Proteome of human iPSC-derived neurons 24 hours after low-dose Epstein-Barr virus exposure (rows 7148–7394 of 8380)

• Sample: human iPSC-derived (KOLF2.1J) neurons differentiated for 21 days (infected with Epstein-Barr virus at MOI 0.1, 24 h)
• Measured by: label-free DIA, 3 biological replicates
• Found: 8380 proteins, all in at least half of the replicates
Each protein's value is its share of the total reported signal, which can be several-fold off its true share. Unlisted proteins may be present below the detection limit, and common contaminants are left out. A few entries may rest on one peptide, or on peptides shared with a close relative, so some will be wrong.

gene,share (ppm),seen in
AMOTL2,2.7,3/3
TLL2/BMP1,2.7,3/3
NRG1,2.7,3/3
SLCO3A1,2.7,3/3
KAT6A,2.7,3/3
TMEM74,2.7,2/3
PCDHA9,2.7,3/3
PARD6A,2.6,3/3
CCNL2,2.6,3/3
SEMA3A,2.6,3/3
TYW1,2.6,3/3
RGS7BP,2.6,3/3
EYA1,2.6,3/3
RNF139,2.6,3/3
UBAP1,2.6,3/3
CIT,2.6,3/3
FABP7,2.6,3/3
APBB3,2.6,3/3
LETM2,2.6,3/3
TSR3,2.6,3/3
B4GALT4,2.6,3/3
POLA1,2.6,3/3
KLHL20,2.6,3/3
Q6ZSR9,2.6,3/3
SELENOS,2.6,3/3
NXPH4,2.6,3/3
ANKRD16,2.6,3/3
ADRA2A,2.6,3/3
BTBD10,2.6,3/3
PRKD1,2.6,3/3
KLF12,2.6,3/3
SPIRE2,2.6,3/3
ORAI2,2.6,3/3
SLC29A2,2.6,3/3
RNF145,2.6,3/3
LARP1B,2.6,3/3
WRN,2.6,3/3
ST6GAL1,2.6,3/3
SLC36A4,2.6,3/3
ZFP62,2.6,3/3
CDC42SE2,2.6,3/3
BRINP1,2.6,3/3
GOLPH3L,2.6,2/3
BCL2,2.6,3/3
SH3RF3,2.6,3/3
GFRA2,2.6,3/3
LYPD1,2.6,2/3
TFDP1/TFDP2,2.6,3/3
CACTIN,2.6,3/3
JADE3,2.6,3/3
TMEM135,2.6,3/3
CDKN2D,2.6,3/3
SPATA33,2.6,3/3
BAP1,2.6,3/3
RXRG,2.6,3/3
ARHGAP28,2.6,2/3
ST3GAL5,2.6,3/3
AMIGO3,2.6,3/3
PHF12,2.6,3/3
WDR53,2.6,2/3
TUBGCP6,2.6,3/3
PCNT,2.6,3/3
SLC30A10,2.6,3/3
SUMO3,2.6,3/3
PLCD3,2.6,3/3
VPS37D,2.6,3/3
MYOF,2.5,2/3
NARF,2.5,3/3
ARID4B/ARID4A,2.5,3/3
FSTL4,2.5,3/3
GOLGA5,2.5,3/3
KIF11,2.5,3/3
GKAP1,2.5,3/3
TSPAN3,2.5,2/3
RAB3IL1,2.5,3/3
PPP1R13B,2.5,3/3
LRRN2,2.5,3/3
WRAP73,2.5,3/3
COX16,2.5,2/3
NSMCE2,2.5,3/3
AMBRA1,2.5,3/3
FAM185A,2.5,3/3
PCGF2,2.5,3/3
ZNF189,2.5,3/3
INO80,2.5,3/3
C2,2.5,3/3
TIMELESS,2.5,3/3
GAS2L3,2.5,3/3
ZNF608,2.5,3/3
ZNHIT2,2.5,3/3
SKP2,2.5,2/3
DYNC2I1,2.5,3/3
HYI,2.5,2/3
UAP1L1,2.5,3/3
LIX1L,2.5,3/3
HS6ST2,2.5,3/3
NFRKB,2.5,3/3
NR2C2AP,2.5,3/3
PRDM10,2.5,3/3
SCG5,2.4,3/3
VPS37B,2.4,3/3
DNTTIP1,2.4,3/3
SEMA6C,2.4,3/3
BLTP2,2.4,3/3
BAIAP3,2.4,3/3
VWA5B2,2.4,3/3
DUSP11,2.4,2/3
MYL9,2.4,3/3
MBIP,2.4,3/3
RBMX2,2.4,2/3
TNC,2.4,3/3
TMEM50B,2.4,3/3
FAM13B,2.4,2/3
BTRC,2.4,3/3
LENG1,2.4,3/3
LIFR,2.4,3/3
LGI1,2.4,3/3
ATR,2.4,3/3
GIGYF1,2.4,3/3
DDX59,2.4,3/3
TMEM47,2.4,3/3
PLD6,2.4,3/3
KAT5,2.4,3/3
SLC35A3,2.4,3/3
NEK4,2.4,3/3
EPHA7,2.4,3/3
LRRN3,2.4,3/3
SNRNP35,2.4,3/3
C19orf53,2.4,3/3
RELL2,2.4,3/3
HTATIP2,2.4,3/3
SPIN2B/SPIN2A,2.4,2/3
ABCC5,2.4,2/3
STOX2,2.4,3/3
POLR2J,2.4,3/3
NCAPD3,2.4,3/3
TLNRD1,2.4,3/3
TCEAL3,2.4,3/3
TPBG,2.4,3/3
ZNF8,2.4,3/3
HPS3,2.4,3/3
ELP4,2.4,3/3
KIF7,2.4,3/3
C3orf33,2.4,3/3
GTF2IRD1,2.4,3/3
LMTK2,2.4,3/3
SECISBP2L,2.4,3/3
IP6K2,2.3,3/3
KIF4A,2.3,3/3
ARHGEF10,2.3,3/3
PDLIM7,2.3,2/3
LMCD1,2.3,3/3
NCOA6,2.3,3/3
TMBIM6,2.3,3/3
STARD3,2.3,3/3
ABCG4,2.3,3/3
OSBPL3,2.3,3/3
STXBP4,2.3,3/3
ZCRB1,2.3,3/3
ALKBH8,2.3,3/3
TRAF3IP1,2.3,3/3
KMT2C,2.3,3/3
NYNRIN,2.3,3/3
SERPINF1,2.3,2/3
GAS6,2.3,3/3
JAK2,2.3,3/3
NCAPG2,2.3,3/3
TSC22D4,2.3,3/3
MSL3/MSL3B,2.3,3/3
CNGA3,2.3,3/3
FASTKD3,2.3,3/3
RIPK1,2.3,3/3
TMEM260,2.3,3/3
LRRN1,2.3,3/3
BCAN,2.3,3/3
SDF4,2.3,3/3
TAF7,2.3,3/3
TTF2,2.3,2/3
GALM,2.3,2/3
CWF19L2,2.3,3/3
FAM135A,2.3,3/3
KIF2C,2.3,2/3
FARP2,2.3,3/3
SFT2D3,2.3,3/3
C9orf78,2.3,2/3
SLC35G2,2.3,3/3
ZBED5,2.3,3/3
HLA-C,2.3,3/3
SDC2,2.3,3/3
RNASEH2B,2.3,3/3
MYO9B,2.3,3/3
ZNF451,2.3,3/3
UVRAG,2.3,3/3
CWC25,2.2,3/3
MCRS1,2.2,3/3
CA2,2.2,2/3
LHX5/LHX1,2.2,2/3
CHRM2,2.2,3/3
UNKL,2.2,3/3
YBX2,2.2,3/3
CDK18,2.2,3/3
IFT80,2.2,3/3
ZC3H6,2.2,3/3
HOXA1,2.2,3/3
SNX16,2.2,3/3
DOCK5,2.2,3/3
AGFG2,2.2,2/3
JPH3,2.2,3/3
TRAM1L1,2.2,3/3
OTUD7A,2.2,3/3
NQO1,2.2,3/3
ZNF644,2.2,3/3
TADA1,2.2,3/3
ZNF141/ZNF256/ZNF773/…,2.2,3/3
LMO4,2.2,3/3
ASNSD1,2.2,3/3
F10,2.2,3/3
GCC1,2.2,3/3
HAUS3,2.2,3/3
TAGLN,2.2,3/3
NSMAF,2.2,3/3
SH3D19,2.2,3/3
GJC1,2.2,3/3
SCRT2,2.2,3/3
CHEK1,2.2,2/3
CHTF18,2.2,3/3
GALR1,2.2,3/3
SNRNP48,2.2,2/3
GCC2,2.2,3/3
HTRA1,2.2,3/3
RWDD2A,2.2,3/3
MTERF2,2.2,3/3
PSEN1,2.2,3/3
SLC29A4,2.2,3/3
HIRIP3,2.2,3/3
NDST3,2.2,3/3
GRN,2.2,3/3
KCNA6,2.2,2/3
SALL4,2.2,3/3
SLC25A30,2.2,3/3
PLEKHG3,2.2,3/3
KCNT2,2.2,3/3
FBXO31,2.2,3/3
STK11IP,2.2,3/3
PTCD2,2.2,3/3
STAT6,2.2,3/3
TUT1,2.2,3/3